Title: Proximity partners of ephrin-B1 (EFNB1) in human HEK293 T-REx cells during stimulation by EPHB3-expressing cells

Ephrin-B1 is a transmembrane ligand of EPH receptors and also transmits 'reverse' signals into its own cell when a receptor engages it. HEK293 T-REx cells expressing EFNB1 fused to the biotin ligase miniTurbo were overlaid for 20 minutes with a suspension of HEK cells expressing the receptor EPHB3, with biotin present, so that labelling coincided with active reverse signaling. Biotinylated proteins were captured on streptavidin and compared with those from cells expressing a cytoplasmic YFP-miniTurbo fusion that were stimulated the same way.

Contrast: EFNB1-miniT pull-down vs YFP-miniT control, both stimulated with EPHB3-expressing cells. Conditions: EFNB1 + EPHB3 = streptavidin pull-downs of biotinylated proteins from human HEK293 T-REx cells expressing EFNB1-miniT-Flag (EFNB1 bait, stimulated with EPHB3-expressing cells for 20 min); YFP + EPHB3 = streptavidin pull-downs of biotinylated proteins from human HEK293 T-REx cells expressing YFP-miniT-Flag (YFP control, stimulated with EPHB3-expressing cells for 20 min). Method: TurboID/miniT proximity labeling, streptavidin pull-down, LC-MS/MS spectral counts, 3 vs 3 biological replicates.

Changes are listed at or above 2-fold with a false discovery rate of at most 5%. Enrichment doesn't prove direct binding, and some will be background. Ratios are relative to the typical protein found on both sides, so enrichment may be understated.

Of 2932 proteins tested, 73 were enriched.

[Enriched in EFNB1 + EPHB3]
* EFNB1 (Ephrin-B1) | 74x
* GPRIN1 (G protein-regulated inducer of neurite outgrowth 1) | 31x
* GAB1 (GRB2-associated-binding protein 1) | 25x
* USP6NL (USP6 N-terminal-like protein) | 22x
* ADGRL2 (Adhesion G protein-coupled receptor L2) | 20x
* NEO1 (Neogenin) | 20x
* NECTIN2 (Nectin-2) | 18x
* ZDHHC5 (Palmitoyltransferase ZDHHC5) | 15x
* WDR48 (WD repeat-containing protein 48) | 15x
* ADD3 (Gamma-adducin) | 15x
* MINK1 (Misshapen-like kinase 1) | 14x
* LSR (Lipolysis-stimulated lipoprotein receptor) | 14x
* BAIAP2 (BAR/IMD domain-containing adapter protein 2) | 14x
* EPB41L4B (Band 4.1-like protein 4B) | 14x
* PLEKHA5 (Pleckstrin homology domain-containing family A member 5) | 13x
* SLC4A2 (Anion exchange protein 2) | 13x
* BAIAP2L1 (BAR/IMD domain-containing adapter protein 2-like 1) | 13x
* SHB (SH2 domain-containing adapter protein B) | 12x
* CPNE8 (Copine-8) | 11x
* PHACTR4 (Phosphatase and actin regulator 4) | 11x
* OCLN (Occludin) | 10x
* ANK3 (Ankyrin-3) | 9.8x
* CDH2 (Cadherin-2) | 9.1x
* EPS8 (Epidermal growth factor receptor kinase substrate 8) | 9.1x
* B2M (Beta-2-microglobulin) | 8.8x
* WDR6 (WD repeat-containing protein 6) | 8.3x
* CTNND1 (Catenin delta-1) | 8x
* WASF2 (Actin-binding protein WASF2) | 7.7x
* SNAP23 (Synaptosomal-associated protein 23) | 7.6x
* NCKAP1 (Nck-associated protein 1) | 7.6x
* SLC12A2 (Solute carrier family 12 member 2) | 7.4x
* NCK2/NCK1 (Cytoplasmic protein NCK2) | 7x
* FERMT2 (Fermitin family homolog 2) | 6.8x
* EPB41L2 (Band 4.1-like protein 2) | 6.6x
* SPTAN1 (Spectrin alpha chain, non-erythrocytic 1) | 6.5x
* EPB41L3 (Band 4.1-like protein 3) | 6.4x
* ADD1 (Alpha-adducin) | 6x
* SRGAP2 (SLIT-ROBO Rho GTPase-activating protein 2) | 5.2x
* EPB41 (Protein 4.1) | 5.2x
* FLOT2 (Flotillin) | 5.1x
* SPTBN1 (Spectrin beta chain, non-erythrocytic 1) | 5x
* CDCA3 (Cell division cycle-associated protein 3) | 4.7x
* MB21D2 (Nucleotidyltransferase MB21D2) | 4.6x
* MARK2 (Non-specific serine/threonine protein kinase) | 4.6x

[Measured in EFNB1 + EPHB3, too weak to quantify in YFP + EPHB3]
* EPHB3 (Ephrin type-B receptor 3) | 3/3 replicates
* EFNB2 (Ephrin-B2) | 3/3 replicates
* SLC4A7 (Sodium bicarbonate cotransporter 3) | 3/3 replicates
* PCDH7 (Protocadherin-7) | 3/3 replicates
* SLC39A10 (Zinc transporter ZIP10) | 3/3 replicates
* NOTCH2 (Neurogenic locus notch homolog protein 2) | 3/3 replicates
* PIK3R1 (Phosphatidylinositol 3-kinase regulatory subunit alpha) | 3/3 replicates
* MARVELD2 (MARVEL domain-containing protein 2) | 3/3 replicates
* PCDH19 (Protocadherin-19) | 3/3 replicates
* ITGB1 (Integrin beta-1) | 3/3 replicates
* MCAM (Cell surface glycoprotein MUC18) | 3/3 replicates
* CADM4 (Cell adhesion molecule 4) | 3/3 replicates
* PPFIA1 (Liprin-alpha-1) | 3/3 replicates
* TENM3 (Teneurin-3) | 3/3 replicates
* FLVCR1 (Choline/ethanolamine transporter FLVCR1) | 3/3 replicates
* PLXNA1 (Plexin-A1) | 3/3 replicates
* RELL1 (RELT-like protein 1) | 3/3 replicates
* BICD1 (Protein bicaudal D homolog 1) | 3/3 replicates
* MPZL1 (Myelin protein zero-like protein 1) | 3/3 replicates
* ATP2B4 (Plasma membrane calcium-transporting ATPase 4) | 3/3 replicates
* STXBP1 (Syntaxin-binding protein 1) | 3/3 replicates
* CNKSR3 (Connector enhancer of kinase suppressor of ras 3) | 3/3 replicates
* ROR2 (Tyrosine-protein kinase transmembrane receptor ROR2) | 3/3 replicates
* PTPN13 (Tyrosine-protein phosphatase non-receptor type 13) | 3/3 replicates
* PARD6B (Partitioning defective 6 homolog beta) | 3/3 replicates
* SLC39A6 (Zinc transporter ZIP6) | 3/3 replicates
* EPB41L1 (Band 4.1-like protein 1) | 3/3 replicates
* PLXNB2 (Plexin-B2) | 3/3 replicates
* SLC30A1 (Proton-coupled zinc antiporter SLC30A1) | 3/3 replicates

EPHB3 was detected only with the EFNB1 bait, consistent with the receptor on the overlaid cells binding EFNB1 across the cell contact. The enriched set also includes signaling adaptors such as GAB1, SHB, PIK3R1 and the kinase MINK1, alongside junctional and adhesion proteins like occludin, nectin-2, N-cadherin and integrin beta-1. Because the control sits in the cytoplasm, part of this enrichment may reflect general proximity to the plasma membrane, and proteins from the overlaid EPHB3 cells can also be labelled where the two cells touch.